Title: COA3 – Note:Similar to COA3 Cytochrome c oxidase assembly factor 3, mitochondrial (Yarrowia lipolytica (strain CLIB 122 / E 150)) in Yarrowia lipolytica [YALI_ATCC20460_A001680.1]

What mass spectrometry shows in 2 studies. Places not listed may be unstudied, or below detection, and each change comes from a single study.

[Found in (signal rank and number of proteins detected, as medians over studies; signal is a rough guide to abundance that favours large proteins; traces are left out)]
• cultured cells: #1600 of 4300 (2 studies, 1200 to 2000)

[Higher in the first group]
• 29 h vs 8 h — Yarrowia lipolytica W29 cells in a time-course culture — 1.7× (n=2)
• 50 h vs 8 h — Yarrowia lipolytica W29 cells in a time-course culture — 1.7× (n=3)